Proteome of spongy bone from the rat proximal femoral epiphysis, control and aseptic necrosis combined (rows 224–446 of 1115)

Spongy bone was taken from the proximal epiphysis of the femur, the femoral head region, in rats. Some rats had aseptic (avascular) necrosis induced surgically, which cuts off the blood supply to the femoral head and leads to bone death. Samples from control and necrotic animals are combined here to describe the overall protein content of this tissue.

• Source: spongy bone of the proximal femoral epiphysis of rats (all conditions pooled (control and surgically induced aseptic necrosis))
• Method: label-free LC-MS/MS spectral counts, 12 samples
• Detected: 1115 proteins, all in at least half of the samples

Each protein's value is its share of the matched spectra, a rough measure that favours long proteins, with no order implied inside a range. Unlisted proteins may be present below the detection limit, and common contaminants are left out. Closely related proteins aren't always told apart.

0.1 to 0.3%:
gene_name,description
Anpep,Aminopeptidase
Arpc2,Actin-related protein 2/3 complex subunit 2
Canx,Calnexin
Cpne1,Copine-1
Ctsb,Cathepsin B
Erp44,Endoplasmic reticulum protein 44
Fga,Fibrinogen alpha chain
Glod4,Glyoxalase domain-containing protein 4
Gstm2,Glutathione S-transferase Mu 2
Kctd12,Potassium channel tetramerization domain containing 12
Lcn2,Neutrophil gelatinase-associated lipocalin
Me2,Malic enzyme
Pgls,6-phosphogluconolactonase
Pygl,"Glycogen phosphorylase, liver form"
Uggt1,UDP-glucose:glycoprotein glucosyltransferase 1
Vps35,Vacuolar protein sorting-associated protein 35

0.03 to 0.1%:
symbol,name
A0ABK0LCT6,SH3 domain-binding glutamic acid-rich-like protein 1
Abracl,Costars family protein ABRACL
Acadl,"Long-chain specific acyl-CoA dehydrogenase, mitochondrial"
Acly,ATP-citrate synthase
Aco1,Aconitase 1
Actn3,Actinin alpha 3
Ada,Adenosine deaminase
Adh5,Alcohol dehydrogenase class-3
Adk,Adenosine kinase
Ahsp,Alpha hemoglobin stabilizing protein
Alpl,"Alkaline phosphatase, tissue-nonspecific isozyme"
Ambp,Protein AMBP
Anp32a,Acidic leucine-rich nuclear phosphoprotein 32 family member A
Anp32b,Acidic leucine-rich nuclear phosphoprotein 32 family member B
Anp32e,Acidic leucine-rich nuclear phosphoprotein 32 family member E
Anxa11,Annexin
Ap1b1,AP complex subunit beta
Apoh,Beta-2-glycoprotein 1
Aprt,Adenine phosphoribosyltransferase
Arcn1,Coatomer subunit delta
Arsb,Arylsulfatase B
Asah1,Acid ceramidase
Asns,Asparagine synthetase [glutamine-hydrolyzing]
Atox1,Copper transport protein ATOX1
Atp1a1,Sodium/potassium-transporting ATPase subunit alpha-1
Atp6v1a,V-type proton ATPase catalytic subunit A
Blmh,Bleomycin hydrolase
Blvrb,Flavin reductase (NADPH)
Bpgm,Phosphoglycerate mutase
Cand1,Cullin-associated NEDD8-dissociated protein 1
Capg,Macrophage-capping protein
Capza1,F-actin-capping protein subunit alpha-1
Cct2,T-complex protein 1 subunit beta
Cct4,T-complex protein 1 subunit delta
Cct8,T-complex protein 1 subunit theta
Cd163,Scavenger receptor cysteine-rich type 1 protein M130
Cd9,CD9 antigen
Cdc42,Cell division control protein 42 homolog
Chad,Chondroadherin
Clic1,Chloride intracellular channel protein 1
Clu,Clusterin
Cmpk1,UMP-CMP kinase
Cnn2,Calponin
Cnpy2,Canopy FGF signaling regulator 2
Col11a1,Collagen alpha-1(XI) chain
Col11a2,Collagen alpha-2(XI) chain
Col14a1,Collagen alpha-1(XIV) chain
Col6a1,Collagen type VI alpha 1 chain
Copa,Coatomer subunit alpha
Copb1,Coatomer subunit beta
Copb2,Coatomer subunit beta'
Cope,Coatomer subunit epsilon
Copg1,Coatomer subunit gamma-1
Coro7,Coronin-7
Cotl1,Coactosin-like protein
Cpne3,Copine 3
Cpox,"Oxygen-dependent coproporphyrinogen-III oxidase, mitochondrial"
Cpq,Carboxypeptidase Q
Cs,"Citrate synthase, mitochondrial"
Csrp1,Cysteine and glycine-rich protein 1
Ctsa,Carboxypeptidase
Ctsc,Dipeptidyl peptidase 1
Ctsg,Cathepsin G
Ctsz,Cathepsin Z
Cyrib,CYFIP related Rac1 interactor B
Dbnl,Drebrin-like protein
Ddah1,"N(G),N(G)-dimethylarginine dimethylaminohydrolase 1"
Ddb1,DNA damage-binding protein 1
Ddt,D-dopachrome decarboxylase
Ddx39b,Spliceosome RNA helicase Ddx39b
Ddx5,Probable ATP-dependent RNA helicase DDX5
Dhx9,ATP-dependent RNA helicase A
Dld,"Dihydrolipoyl dehydrogenase, mitochondrial"
Dpp3,Dipeptidyl peptidase 3
Dpp7,Dipeptidyl peptidase 2
Dpysl3,Dihydropyrimidinase-related protein 3
Eci1,"Enoyl-CoA delta isomerase 1, mitochondrial"
Eef1d,Elongation factor 1-delta
Ehd1,EH domain-containing protein 1
Esyt1,Extended synaptotagmin-1
Etfa,"Electron transfer flavoprotein subunit alpha, mitochondrial"
Exosc7,Ribosomal RNA-processing protein 42
F13a1,Coagulation factor XIII A chain
Fabp5,Fatty acid-binding protein 5
Fasn,Fatty acid synthase
Fetub,Fetuin-B
Gart,Trifunctional purine biosynthetic protein adenosine-3
Gdi1,Rab GDP dissociation inhibitor alpha
Glrx3,Glutaredoxin-3
Glud1,"Glutamate dehydrogenase 1, mitochondrial"
Gm2a,Ganglioside GM2 activator
Gnb2,Guanine nucleotide-binding protein G(I)/G(S)/G(T) subunit beta-2
Gpd1,"Glycerol-3-phosphate dehydrogenase [NAD(+)], cytoplasmic"
Gpx3,Glutathione peroxidase 3
Grn,Granulin precursor
Gsr,Glutathione reductase
Gstm1,Glutathione S-transferase Mu 1
Gsto1,Glutathione S-transferase omega-1
H1f2,"H1.2 linker histone, cluster member"
Hba-a1,"Hemoglobin alpha, adult chain 3"
Hba-a3,"Hemoglobin alpha, adult chain 3"
Hbb,Globin a4
Hmgb1,High mobility group protein B1
Hnrnpc,Heterogeneous nuclear ribonucleoproteins C1/C2-like
Hnrnpl,Heterogeneous nuclear ribonucleoprotein L
Hnrnpu,Heterogeneous nuclear ribonucleoprotein U
Hrg,Histidine-rich glycoprotein
Hspe1,"10 kDa heat shock protein, mitochondrial"
Idh1,Isocitrate dehydrogenase [NADP] cytoplasmic
Ighm,Immunoglobulin heavy constant epsilon
Impa1,Inositol monophosphatase 1
Inhca,Inhibitor of carbonic anhydrase
Ipo5,Importin 5
Itgav,Integrin alpha-V
Khsrp,Far upstream element-binding protein 2
Lap3,Cytosol aminopeptidase
Ldhb,L-lactate dehydrogenase B chain
Lgals3,Galectin-3
Lrp1,Prolow-density lipoprotein receptor-related protein 1
Manf,Mesencephalic astrocyte-derived neurotrophic factor
Mcm6,DNA replication licensing factor MCM6
Mcpt8,Mast cell protease 8
Meltf,Melanotransferrin
Mif,Macrophage migration inhibitory factor
Mir100hgl,Glyceraldehyde-3-phosphate dehydrogenase
Mmp9,Matrix metalloproteinase-9
Myl1,"Myosin light chain 1/3, skeletal muscle isoform"
Naga,Alpha-N-acetylgalactosaminidase
Nans,N-acetylneuraminate-9-phosphate synthase
Nap1l1,Nucleosome assembly protein 1-like 1
Napsa,Napsin A aspartic peptidase
Ncl,Nucleolin
Np4,Defensin alpha 4
Npepps,Aminopeptidase
Npm1,Nucleophosmin
Numa1,Nuclear mitotic apparatus protein 1
O55006,Protein RoBo-1
Oat,"Ornithine aminotransferase, mitochondrial"
Ogn,Mimecan
Ostf1,Osteoclast-stimulating factor 1
Pa2g4,Proliferation-associated protein 2G4
Paics,Bifunctional phosphoribosylaminoimidazole carboxylase/phosphoribosylaminoimidazole succinocarboxamide synthetase
Pck2,Phosphoenolpyruvate carboxykinase
Pcna,Proliferating cell nuclear antigen
Pdcd6ip,Programmed cell death 6-interacting protein
Pfdn5,Prefoldin subunit 5
Pfkl,"ATP-dependent 6-phosphofructokinase, liver type"
Pgam2,Phosphoglycerate mutase 2
Pgm2,Phosphoglucomutase 2
Pitpna,Phosphatidylinositol transfer protein alpha isoform
Ppib,Peptidyl-prolyl cis-trans isomerase B
Prdx4,Peroxiredoxin-4
Prep,Prolyl endopeptidase
Prmt1,Protein arginine N-methyltransferase 1
Psma6,Proteasome subunit alpha type-6
Psmd1,26S proteasome non-ATPase regulatory subunit 1
Psmd2,26S proteasome non-ATPase regulatory subunit 2
Psme2,Proteasome activator complex subunit 2
Ptbp1,Polypyrimidine tract-binding protein 1
Ptgis,Prostacyclin synthase
Ptpa,Serine/threonine-protein phosphatase 2A activator
Ptpn6,Tyrosine-protein phosphatase non-receptor type 6
Puf60,Poly(U)-binding-splicing factor PUF60
Qdpr,Dihydropteridine reductase
Rab14,Ras-related protein Rab-14
Rab2a,small monomeric GTPase
Rad23b,UV excision repair protein RAD23 homolog B
Rap1b,Ras-related protein Rap-1b
Rcc2,Protein RCC2
Rnase3,Eosinophil cationic protein
Rnase4,Ribonuclease 4
Rps7,Small ribosomal subunit protein eS7
Ruvbl1,RuvB-like 1
S100a10,Protein S100-A10
S100a11,Protein S100-A11
S100b,Protein S100-B
Septin2,Septin-2
Serpina3k,Serine protease inhibitor A3K
Serpinb10,Serpin B10
Serpinc1,Antithrombin-III
Serpinf1,"Serine (Or cysteine) peptidase inhibitor, clade F, member 1"
Serping1,Plasma protease C1 inhibitor
Set,Protein SET
Sfpq,Splicing factor proline and glutamine rich
Sh3bgrl3,SH3 domain-binding glutamic acid-rich-like protein 3
Shmt2,Serine hydroxymethyltransferase
Snx5,Sorting nexin-5
Sord,Sorbitol dehydrogenase
Spr,Sepiapterin reductase
Sri,Sorcin
Strap,Serine-threonine kinase receptor-associated protein
Syncrip,Heterogeneous nuclear ribonucleoprotein Q
Tf,Serotransferrin
Thop1,Thimet oligopeptidase
Twf2,Twinfilin actin-binding protein 2
Txn,Thioredoxin
Txnl1,Thioredoxin-like protein 1
U2af2,Splicing factor U2AF subunit
Uchl3,Ubiquitin carboxyl-terminal hydrolase isozyme L3
Urod,Uroporphyrinogen decarboxylase
Uso1,General vesicular transport factor p115
Usp5,Ubiquitin carboxyl-terminal hydrolase
Vtn,Aa1018
Xdh,Xanthine dehydrogenase/oxidase
Xpnpep1,Xaa-Pro aminopeptidase 1
Ywhah,14-3-3 protein eta
Ywhaq,14-3-3 protein theta